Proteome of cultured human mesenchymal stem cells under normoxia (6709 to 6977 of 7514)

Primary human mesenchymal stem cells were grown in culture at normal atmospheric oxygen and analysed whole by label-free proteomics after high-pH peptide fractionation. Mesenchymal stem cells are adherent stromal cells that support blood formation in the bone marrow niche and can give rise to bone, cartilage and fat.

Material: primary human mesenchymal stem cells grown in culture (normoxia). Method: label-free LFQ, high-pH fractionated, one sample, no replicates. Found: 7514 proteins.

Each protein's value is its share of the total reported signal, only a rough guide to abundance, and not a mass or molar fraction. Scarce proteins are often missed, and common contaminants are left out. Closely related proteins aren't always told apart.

6709. FANCD2 (Fanconi anemia group D2 protein) [Q9BXW9]  2 ppm
6710. UNC13B (Protein unc-13 homolog B) [O14795]  2 ppm
6711. SH3RF3 (E3 ubiquitin-protein ligase SH3RF3) [Q8TEJ3]  2 ppm
6712. IL1RAP (Interleukin-1 receptor accessory protein) [Q9NPH3]  2 ppm
6713. FAM53B (Protein FAM53B) [Q14153]  2 ppm
6714. OSTC (Oligosaccharyltransferase complex subunit OSTC) [Q9NRP0]  2 ppm
6715. PDK2 ([Pyruvate dehydrogenase (acetyl-transferring)] kinase isozyme 2, mitochondrial) [Q15119]  2 ppm
6716. FLI1 (Friend leukemia integration 1 transcription factor) [Q01543]  2 ppm
6717. MEX3D (RNA-binding protein MEX3D) [Q86XN8]  2 ppm
6718. SDC4 (Syndecan-4) [P31431]  2 ppm
6719. CYBC1 (Cytochrome b-245 chaperone 1) [Q9BQA9]  2 ppm
6720. LRRC14 (Leucine-rich repeat-containing protein 14) [Q15048]  2 ppm
6721. GTSF1 (Gametocyte-specific factor 1) [Q8WW33]  2 ppm
6722. POLR3K (DNA-directed RNA polymerase III subunit RPC10) [Q9Y2Y1]  2 ppm
6723. GINS2 (DNA replication complex GINS protein PSF2) [Q9Y248]  2 ppm
6724. MAFG (Transcription factor MafG) [O15525]  2 ppm
6725. FBXO3 (F-box only protein 3) [Q9UK99]  2 ppm
6726. LDHD (Probable D-lactate dehydrogenase, mitochondrial) [Q86WU2]  2 ppm
6727. RANGRF (Ran guanine nucleotide release factor) [Q9HD47]  2 ppm
6728. SEC14L1 (SEC14-like protein 1) [Q92503]  2 ppm
6729. BRPF3 (Bromodomain and PHD finger-containing protein 3) [Q9ULD4]  2 ppm
6730. DPH3 (Diphthamide biosynthesis protein 3) [Q96FX2]  2 ppm
6731. SPDL1 (Protein Spindly) [Q96EA4]  2 ppm
6732. L1RE1 (LINE-1 retrotransposable element ORF1 protein) [Q9UN81]  2 ppm
6733. FOXJ2 (Forkhead box protein J2) [Q9P0K8]  2 ppm
6734. POLL (DNA polymerase lambda) [Q9UGP5]  2 ppm
6735. CDKN2AIPNL (CDKN2AIP N-terminal-like protein) [Q96HQ2]  2 ppm
6736. DEPDC5 (GATOR1 complex protein DEPDC5) [O75140]  2 ppm
6737. SAP30 (Histone deacetylase complex subunit SAP30) [O75446]  2 ppm
6738. TSEN54 (tRNA-splicing endonuclease subunit Sen54) [Q7Z6J9]  2 ppm
6739. WDR62 (WD repeat-containing protein 62) [O43379]  2 ppm
6740. TMUB2 (Transmembrane and ubiquitin-like domain-containing protein 2) [Q71RG4]  2 ppm
6741. PHYKPL (5-phosphohydroxy-L-lysine phospho-lyase) [Q8IUZ5]  2 ppm
6742. SLC25A10 (Mitochondrial dicarboxylate carrier) [Q9UBX3]  2 ppm
6743. DSCC1 (Sister chromatid cohesion protein DCC1) [Q9BVC3]  2 ppm
6744. STK17A (Serine/threonine-protein kinase 17A) [Q9UEE5]  2 ppm
6745. MED25 (Mediator of RNA polymerase II transcription subunit 25) [Q71SY5]  2 ppm
6746. EIF4E3 (Eukaryotic translation initiation factor 4E type 3) [Q8N5X7]  2 ppm
6747. TMT1B (Thiol S-methyltransferase TMT1B) [Q6UX53]  1.9 ppm
6748. KPTN (KICSTOR complex protein kaptin) [Q9Y664]  1.9 ppm
6749. WSB2 (WD repeat and SOCS box-containing protein 2) [Q9NYS7]  1.9 ppm
6750. IL18 (Interleukin-18) [Q14116]  1.9 ppm
6751. LGALS9 (Galectin-9) [O00182]  1.9 ppm
6752. METTL21A (Protein N-lysine methyltransferase METTL21A) [Q8WXB1]  1.9 ppm
6753. PWWP3A (PWWP domain-containing DNA repair factor 3A) [Q2TAK8]  1.9 ppm
6754. YOD1 (Ubiquitin thioesterase OTU1) [Q5VVQ6]  1.9 ppm
6755. TMEM68 (DGAT1/2-independent enzyme synthesizing storage lipids) [Q96MH6]  1.9 ppm
6756. GIPC2 (PDZ domain-containing protein GIPC2) [Q8TF65]  1.9 ppm
6757. THAP11 (THAP domain-containing protein 11) [Q96EK4]  1.9 ppm
6758. PGGHG (Protein-glucosylgalactosylhydroxylysine glucosidase) [Q32M88]  1.9 ppm
6759. MSL2 (E3 ubiquitin-protein ligase MSL2) [Q9HCI7]  1.9 ppm
6760. KPNA5 (Importin subunit alpha-6) [O15131]  1.9 ppm
6761. SGK3 (Serine/threonine-protein kinase Sgk3) [Q96BR1]  1.9 ppm
6762. PEX12 (Peroxisome assembly protein 12) [O00623]  1.9 ppm
6763. MYADM (Myeloid-associated differentiation marker) [Q96S97]  1.9 ppm
6764. CFP (Properdin) [P27918]  1.9 ppm
6765. L3MBTL2 (Lethal(3)malignant brain tumor-like protein 2) [Q969R5]  1.9 ppm
6766. ZNF358 (Zinc finger protein 358) [Q9NW07]  1.9 ppm
6767. SYTL1 (Synaptotagmin-like protein 1) [Q8IYJ3]  1.9 ppm
6768. MTHFR (Methylenetetrahydrofolate reductase (NADPH)) [P42898]  1.9 ppm
6769. TIAM1 (Rho guanine nucleotide exchange factor TIAM1) [Q13009]  1.9 ppm
6770. CD36 (Platelet glycoprotein 4) [P16671]  1.9 ppm
6771. MRTFA (Myocardin-related transcription factor A) [Q969V6]  1.9 ppm
6772. LIN9 (Protein lin-9 homolog) [Q5TKA1]  1.9 ppm
6773. ANAPC16 (Anaphase-promoting complex subunit 16) [Q96DE5]  1.9 ppm
6774. SLC25A40 (Mitochondrial glutathione transporter SLC25A40) [Q8TBP6]  1.9 ppm
6775. PABIR2 (PABIR family member 2) [Q7Z309]  1.9 ppm
6776. CCDC134 (Coiled-coil domain-containing protein 134) [Q9H6E4]  1.9 ppm
6777. ARL6IP6 (ADP-ribosylation factor-like protein 6-interacting protein 6) [Q8N6S5]  1.9 ppm
6778. MLF1 (Myeloid leukemia factor 1) [P58340]  1.9 ppm
6779. PDZD11 (PDZ domain-containing protein 11) [Q5EBL8]  1.9 ppm
6780. KSR1 (Kinase suppressor of Ras 1) [Q8IVT5]  1.9 ppm
6781. DPH6 (Diphthine--ammonia ligase) [Q7L8W6]  1.9 ppm
6782. STARD3 (StAR-related lipid transfer protein 3) [Q14849]  1.9 ppm
6783. OSBPL7 (Oxysterol-binding protein-related protein 7) [Q9BZF2]  1.9 ppm
6784. DCAF5 (DDB1- and CUL4-associated factor 5) [Q96JK2]  1.9 ppm
6785. EMC4 (ER membrane protein complex subunit 4) [Q5J8M3]  1.9 ppm
6786. PAGR1 (PAXIP1-associated glutamate-rich protein 1) [Q9BTK6]  1.9 ppm
6787. KDM5B (Lysine-specific demethylase 5B) [Q9UGL1]  1.9 ppm
6788. RNF135 (E3 ubiquitin-protein ligase RNF135) [Q8IUD6]  1.9 ppm
6789. LRP10 (Low-density lipoprotein receptor-related protein 10) [Q7Z4F1]  1.9 ppm
6790. BCL7C (B-cell CLL/lymphoma 7 protein family member C) [Q8WUZ0]  1.9 ppm
6791. LDB1 (LIM domain-binding protein 1) [Q86U70]  1.9 ppm
6792. CD99L2 (CD99 antigen-like protein 2) [Q8TCZ2]  1.9 ppm
6793. NUSAP1 (Nucleolar and spindle-associated protein 1) [Q9BXS6]  1.9 ppm
6794. ROR1 (Inactive tyrosine-protein kinase transmembrane receptor ROR1) [Q01973]  1.8 ppm
6795. ISCA2 (Iron-sulfur cluster assembly 2 homolog, mitochondrial) [Q86U28]  1.8 ppm
6796. PIAS3 (E3 SUMO-protein ligase PIAS3) [Q9Y6X2]  1.8 ppm
6797. TRIM13 (E3 ubiquitin-protein ligase TRIM13) [O60858]  1.8 ppm
6798. SEPTIN1 (Septin-1) [Q8WYJ6]  1.8 ppm
6799. ABITRAM (Protein Abitram) [Q9NX38]  1.8 ppm
6800. CD63 (CD63 antigen) [P08962]  1.8 ppm
6801. PHF19 (PHD finger protein 19) [Q5T6S3]  1.8 ppm
6802. VRK3 (Serine/threonine-protein kinase VRK3) [Q8IV63]  1.8 ppm
6803. NCAPG2 (Condensin-2 complex subunit G2) [Q86XI2]  1.8 ppm
6804. CAND2 (Cullin-associated NEDD8-dissociated protein 2) [O75155]  1.8 ppm
6805. EEPD1 (Endonuclease/exonuclease/phosphatase family domain-containing protein 1) [Q7L9B9]  1.8 ppm
6806. GAB1 (GRB2-associated-binding protein 1) [Q13480]  1.8 ppm
6807. SVEP1 (Sushi, von Willebrand factor type A, EGF and pentraxin domain-containing protein 1) [Q4LDE5]  1.8 ppm
6808. DHX35 (Probable ATP-dependent RNA helicase DHX35) [Q9H5Z1]  1.8 ppm
6809. ABCB8 (Mitochondrial potassium channel ATP-binding subunit) [Q9NUT2]  1.8 ppm
6810. OMA1 (Metalloendopeptidase OMA1, mitochondrial) [Q96E52]  1.8 ppm
6811. GPAT4 (Glycerol-3-phosphate acyltransferase 4) [Q86UL3]  1.8 ppm
6812. SHQ1 (Protein SHQ1 homolog) [Q6PI26]  1.8 ppm
6813. JADE1 (Protein Jade-1) [Q6IE81]  1.8 ppm
6814. TUT1 (Speckle targeted PIP5K1A-regulated poly(A) polymerase) [Q9H6E5]  1.8 ppm
6815. SIDT2 (SID1 transmembrane family member 2) [Q8NBJ9]  1.8 ppm
6816. PECR (Peroxisomal trans-2-enoyl-CoA reductase) [Q9BY49]  1.8 ppm
6817. STK35 (Serine/threonine-protein kinase 35) [Q8TDR2]  1.8 ppm
6818. CYHR1 (Cysteine and histidine-rich protein 1) [Q6ZMK1]  1.8 ppm
6819. POU2F1/POU2F3 (POU domain, class 2, transcription factor 1) [P14859]  1.8 ppm
6820. KHNYN (Protein KHNYN) [O15037]  1.8 ppm
6821. NADK (NAD kinase) [O95544]  1.8 ppm
6822. ANXA3 (Annexin A3) [P12429]  1.8 ppm
6823. AGAP2 (Arf-GAP with GTPase, ANK repeat and PH domain-containing protein 2) [Q99490]  1.8 ppm
6824. MAN1A2 (Mannosyl-oligosaccharide 1,2-alpha-mannosidase IB) [O60476]  1.8 ppm
6825. RBM38 (RNA-binding protein 38) [Q9H0Z9]  1.8 ppm
6826. TAPBPL (Tapasin-related protein) [Q9BX59]  1.8 ppm
6827. TPST1 (Protein-tyrosine sulfotransferase 1) [O60507]  1.8 ppm
6828. EFNB1 (Ephrin-B1) [P98172]  1.8 ppm
6829. SIRT3 (NAD-dependent protein deacetylase sirtuin-3, mitochondrial) [Q9NTG7]  1.8 ppm
6830. ACTR6 (Actin-related protein 6) [Q9GZN1]  1.8 ppm
6831. DNMT3B (DNA (cytosine-5)-methyltransferase 3B) [Q9UBC3]  1.8 ppm
6832. FCGR1A/FCGR1BP (High affinity immunoglobulin gamma Fc receptor I) [P12314]  1.8 ppm
6833. NEMP1 (Nuclear envelope integral membrane protein 1) [O14524]  1.8 ppm
6834. ZMYM1 (Zinc finger MYM-type protein 1) [Q5SVZ6]  1.8 ppm
6835. TENT2 (Poly(A) RNA polymerase GLD2) [Q6PIY7]  1.8 ppm
6836. NRP1 (Neuropilin-1) [O14786]  1.8 ppm
6837. MTG1 (Mitochondrial ribosome-associated GTPase 1) [Q9BT17]  1.8 ppm
6838. TYK2 (Non-receptor tyrosine-protein kinase TYK2) [P29597]  1.8 ppm
6839. ZNF362 (Zinc finger protein 362) [Q5T0B9]  1.8 ppm
6840. BTBD1 (BTB/POZ domain-containing protein 1) [Q9H0C5]  1.8 ppm
6841. QSOX2 (Sulfhydryl oxidase 2) [Q6ZRP7]  1.8 ppm
6842. ZDHHC3 (Palmitoyltransferase ZDHHC3) [Q9NYG2]  1.7 ppm
6843. KIFAP3 (Kinesin-associated protein 3) [Q92845]  1.7 ppm
6844. AIF1 (Allograft inflammatory factor 1) [P55008]  1.7 ppm
6845. ZBTB2 (Zinc finger and BTB domain-containing protein 2) [Q8N680]  1.7 ppm
6846. LMBRD1 (Lysosomal cobalamin transport escort protein LMBD1) [Q9NUN5]  1.7 ppm
6847. NKAPD1 (Uncharacterized protein NKAPD1) [Q6ZUT1]  1.7 ppm
6848. C2orf76 (UPF0538 protein C2orf76) [Q3KRA6]  1.7 ppm
6849. GRAP2 (GRB2-related adapter protein 2) [O75791]  1.7 ppm
6850. ALKBH6 (Probable RNA/DNA demethylase ALKBH6) [Q3KRA9]  1.7 ppm
6851. MPP7 (MAGUK p55 subfamily member 7) [Q5T2T1]  1.7 ppm
6852. KLHL11 (Kelch-like protein 11) [Q9NVR0]  1.7 ppm
6853. METTL9 (Protein-L-histidine N-pros-methyltransferase) [Q9H1A3]  1.7 ppm
6854. CEP63 (Centrosomal protein of 63 kDa) [Q96MT8]  1.7 ppm
6855. NUFIP1 (FMR1-interacting protein NUFIP1) [Q9UHK0]  1.7 ppm
6856. NEDD9 (Enhancer of filamentation 1) [Q14511]  1.7 ppm
6857. FURIN (Furin) [P09958]  1.7 ppm
6858. ARHGAP32 (Rho GTPase-activating protein 32) [A7KAX9]  1.7 ppm
6859. H2BC13 (Histone H2B type 1-L) [Q99880]  1.7 ppm
6860. NID1 (Nidogen-1) [P14543]  1.7 ppm
6861. CHST11 (Carbohydrate sulfotransferase 11) [Q9NPF2]  1.7 ppm
6862. SECISBP2 (Selenocysteine insertion sequence-binding protein 2) [Q96T21]  1.7 ppm
6863. PRICKLE1 (Prickle-like protein 1) [Q96MT3]  1.7 ppm
6864. CFB (Complement factor B) [P00751]  1.7 ppm
6865. CBX6 (Chromobox protein homolog 6) [O95503]  1.7 ppm
6866. CCDC8 (Coiled-coil domain-containing protein 8) [Q9H0W5]  1.7 ppm
6867. NUDT15 (Nucleotide triphosphate diphosphatase NUDT15) [Q9NV35]  1.7 ppm
6868. DGKQ (Diacylglycerol kinase theta) [P52824]  1.7 ppm
6869. ITIH2 (Inter-alpha-trypsin inhibitor heavy chain H2) [P19823]  1.7 ppm
6870. NEK4 (Serine/threonine-protein kinase Nek4) [P51957]  1.7 ppm
6871. LPGAT1 (Acyl-CoA:lysophosphatidylglycerol acyltransferase 1) [Q92604]  1.7 ppm
6872. ZFP64 (Zinc finger protein 64) [Q9NTW7]  1.7 ppm
6873. PHETA2 (Sesquipedalian-2) [Q6ICB4]  1.7 ppm
6874. FRA10AC1 (Protein FRA10AC1) [Q70Z53]  1.7 ppm
6875. CD33 (Myeloid cell surface antigen CD33) [P20138]  1.7 ppm
6876. FAM169A (Soluble lamin-associated protein of 75 kDa) [Q9Y6X4]  1.7 ppm
6877. ATXN1L (Ataxin-1-like) [P0C7T5]  1.7 ppm
6878. LETMD1 (LETM1 domain-containing protein 1) [Q6P1Q0]  1.7 ppm
6879. MRGPRF (Mas-related G-protein coupled receptor member F) [Q96AM1]  1.7 ppm
6880. TEC (Tyrosine-protein kinase Tec) [P42680]  1.7 ppm
6881. NUDT18 (8-oxo-dGDP phosphatase NUDT18) [Q6ZVK8]  1.7 ppm
6882. PRODH (Proline dehydrogenase 1, mitochondrial) [O43272]  1.7 ppm
6883. KLHL36 (Kelch-like protein 36) [Q8N4N3]  1.7 ppm
6884. ITIH3 (Inter-alpha-trypsin inhibitor heavy chain H3) [Q06033]  1.7 ppm
6885. CASS4 (Cas scaffolding protein family member 4) [Q9NQ75]  1.7 ppm
6886. PALD1 (Paladin) [Q9ULE6]  1.7 ppm
6887. NDUFAF5 (Arginine-hydroxylase NDUFAF5, mitochondrial) [Q5TEU4]  1.7 ppm
6888. WDTC1 (WD and tetratricopeptide repeats protein 1) [Q8N5D0]  1.7 ppm
6889. TAF3 (Transcription initiation factor TFIID subunit 3) [Q5VWG9]  1.7 ppm
6890. GLMP (Glycosylated lysosomal membrane protein) [Q8WWB7]  1.7 ppm
6891. NAALADL2 (Inactive N-acetylated-alpha-linked acidic dipeptidase-like protein 2) [Q58DX5]  1.7 ppm
6892. BBS4 (BBSome complex member BBS4) [Q96RK4]  1.6 ppm
6893. KBTBD2 (Kelch repeat and BTB domain-containing protein 2) [Q8IY47]  1.6 ppm
6894. NUDT6 (Nucleoside diphosphate-linked moiety X motif 6) [P53370]  1.6 ppm
6895. FBLN1 (Fibulin-1) [P23142]  1.6 ppm
6896. ZC3H12C (Probable ribonuclease ZC3H12C) [Q9C0D7]  1.6 ppm
6897. CARD11 (Caspase recruitment domain-containing protein 11) [Q9BXL7]  1.6 ppm
6898. RGS19 (Regulator of G-protein signaling 19) [P49795]  1.6 ppm
6899. TRMT61B (tRNA (adenine(58)-N(1))-methyltransferase, mitochondrial) [Q9BVS5]  1.6 ppm
6900. GIMAP8 (GTPase IMAP family member 8) [Q8ND71]  1.6 ppm
6901. DENND4B (DENN domain-containing protein 4B) [O75064]  1.6 ppm
6902. BCS1L (Mitochondrial chaperone BCS1) [Q9Y276]  1.6 ppm
6903. SFMBT2 (Scm-like with four MBT domains protein 2) [Q5VUG0]  1.6 ppm
6904. KLF13 (Krueppel-like factor 13) [Q9Y2Y9]  1.6 ppm
6905. DXO (Decapping and exoribonuclease protein) [O77932]  1.6 ppm
6906. SNCA (Alpha-synuclein) [P37840]  1.6 ppm
6907. EEF1AKMT2 (EEF1A lysine methyltransferase 2) [Q5JPI9]  1.6 ppm
6908. SPOCK1 (Testican-1) [Q08629]  1.6 ppm
6909. MB21D2 (Nucleotidyltransferase MB21D2) [Q8IYB1]  1.6 ppm
6910. FIZ1 (Flt3-interacting zinc finger protein 1) [Q96SL8]  1.6 ppm
6911. PHYHD1 (Phytanoyl-CoA dioxygenase domain-containing protein 1) [Q5SRE7]  1.6 ppm
6912. FYN (Tyrosine-protein kinase Fyn) [P06241]  1.6 ppm
6913. FHIP2B (FHF complex subunit HOOK-interacting protein 2B) [Q86V87]  1.6 ppm
6914. PRDM16 (Histone-lysine N-methyltransferase PRDM16) [Q9HAZ2]  1.6 ppm
6915. FOXC2 (Forkhead box protein C2) [Q99958]  1.6 ppm
6916. TMEM205 (Transmembrane protein 205) [Q6UW68]  1.6 ppm
6917. RNF141 (RING finger protein 141) [Q8WVD5]  1.6 ppm
6918. ACAP1 (Arf-GAP with coiled-coil, ANK repeat and PH domain-containing protein 1) [Q15027]  1.6 ppm
6919. CCDC28A (Coiled-coil domain-containing protein 28A) [Q8IWP9]  1.6 ppm
6920. MCUB (Calcium uniporter regulatory subunit MCUb, mitochondrial) [Q9NWR8]  1.6 ppm
6921. ABCC3 (ATP-binding cassette sub-family C member 3) [O15438]  1.6 ppm
6922. SH3BGRL2 (SH3 domain-binding glutamic acid-rich-like protein 2) [Q9UJC5]  1.6 ppm
6923. GATAD1 (GATA zinc finger domain-containing protein 1) [Q8WUU5]  1.6 ppm
6924. TNFAIP1 (BTB/POZ domain-containing adapter for CUL3-mediated RhoA degradation protein 2) [Q13829]  1.6 ppm
6925. ARMC5 (Armadillo repeat-containing protein 5) [Q96C12]  1.6 ppm
6926. TYSND1 (Peroxisomal leader peptide-processing protease) [Q2T9J0]  1.6 ppm
6927. WWOX (WW domain-containing oxidoreductase) [Q9NZC7]  1.6 ppm
6928. TYW1 (S-adenosyl-L-methionine-dependent tRNA 4-demethylwyosine synthase TYW1) [Q9NV66]  1.6 ppm
6929. CNEP1R1 (Nuclear envelope phosphatase-regulatory subunit 1) [Q8N9A8]  1.5 ppm
6930. SDHAF3 (Succinate dehydrogenase assembly factor 3, mitochondrial) [Q9NRP4]  1.5 ppm
6931. PRDM10 (PR domain zinc finger protein 10) [Q9NQV6]  1.5 ppm
6932. LIN37 (Protein lin-37 homolog) [Q96GY3]  1.5 ppm
6933. CCDC152 (Coiled-coil domain-containing protein 152) [Q4G0S7]  1.5 ppm
6934. ZNF335 (Zinc finger protein 335) [Q9H4Z2]  1.5 ppm
6935. AP5S1 (AP-5 complex subunit sigma-1) [Q9NUS5]  1.5 ppm
6936. PLD2 (Phospholipase D2) [O14939]  1.5 ppm
6937. ULK3 (Serine/threonine-protein kinase ULK3) [Q6PHR2]  1.5 ppm
6938. WHR1 (Winged helix repair factor 1) [P49842]  1.5 ppm
6939. TENM2 (Teneurin-2) [Q9NT68]  1.5 ppm
6940. CNOT8 (CCR4-NOT transcription complex subunit 8) [Q9UFF9]  1.5 ppm
6941. TTC9 (Tetratricopeptide repeat protein 9A) [Q92623]  1.5 ppm
6942. TRAF3IP2 (E3 ubiquitin ligase TRAF3IP2) [O43734]  1.5 ppm
6943. REEP3 (Receptor expression-enhancing protein 3) [Q6NUK4]  1.5 ppm
6944. KLHL22 (Kelch-like protein 22) [Q53GT1]  1.5 ppm
6945. FBLL1 (RNA 2'-O-methyltransferase FBLL1) [A6NHQ2]  1.5 ppm
6946. KXD1 (KxDL motif-containing protein 1) [Q9BQD3]  1.5 ppm
6947. DTX2 (Probable E3 ubiquitin-protein ligase DTX2) [Q86UW9]  1.5 ppm
6948. SLC25A46 (Mitochondrial outer membrane protein SLC25A46) [Q96AG3]  1.5 ppm
6949. C2CD2L (Phospholipid transfer protein C2CD2L) [O14523]  1.5 ppm
6950. HK3 (Hexokinase-3) [P52790]  1.5 ppm
6951. TMEM259 (Membralin) [Q4ZIN3]  1.5 ppm
6952. RTKN (Rhotekin) [Q9BST9]  1.5 ppm
6953. SARAF (Store-operated calcium entry-associated regulatory factor) [Q96BY9]  1.5 ppm
6954. GPR180 (Integral membrane protein GPR180) [Q86V85]  1.5 ppm
6955. QPRT (Nicotinate-nucleotide pyrophosphorylase [carboxylating]) [Q15274]  1.5 ppm
6956. NCF1/NCF1B/NCF1C (Neutrophil cytosol factor 1) [P14598]  1.5 ppm
6957. RMND1 (Required for meiotic nuclear division protein 1 homolog) [Q9NWS8]  1.5 ppm
6958. GRAMD4 (GRAM domain-containing protein 4) [Q6IC98]  1.5 ppm
6959. MON1A (Vacuolar fusion protein MON1 homolog A) [Q86VX9]  1.5 ppm
6960. NUDT8 (Mitochondrial coenzyme A diphosphatase NUDT8) [Q8WV74]  1.5 ppm
6961. ABCA8 (ABC-type organic anion transporter ABCA8) [O94911]  1.5 ppm
6962. ATPAF2 (ATP synthase mitochondrial F1 complex assembly factor 2) [Q8N5M1]  1.5 ppm
6963. NTHL1 (Endonuclease III-like protein 1) [P78549]  1.5 ppm
6964. TSPAN14 (Tetraspanin-14) [Q8NG11]  1.5 ppm
6965. ADCY7 (Adenylate cyclase type 7) [P51828]  1.5 ppm
6966. ACSL5 (Long-chain-fatty-acid--CoA ligase 5) [Q9ULC5]  1.5 ppm
6967. STXBP4 (Syntaxin-binding protein 4) [Q6ZWJ1]  1.5 ppm
6968. SIAH1 (E3 ubiquitin-protein ligase SIAH1) [Q8IUQ4]  1.5 ppm
6969. GDPD1 (Lysophospholipase D GDPD1) [Q8N9F7]  1.5 ppm
6970. GK/GK3 (Glycerol kinase) [P32189]  1.5 ppm
6971. RPUSD3 (Mitochondrial mRNA pseudouridine synthase RPUSD3) [Q6P087]  1.5 ppm
6972. FBXW8 (F-box/WD repeat-containing protein 8) [Q8N3Y1]  1.5 ppm
6973. RAB3B (Ras-related protein Rab-3B) [P20337]  1.5 ppm
6974. PPP1R35 (Protein phosphatase 1 regulatory subunit 35) [Q8TAP8]  1.5 ppm
6975. FTL (Ferritin light chain) [P02792]  1.5 ppm
6976. PALM (Paralemmin-1) [O75781]  1.5 ppm
6977. RPS6KA5 (Ribosomal protein S6 kinase alpha-5) [O75582]  1.5 ppm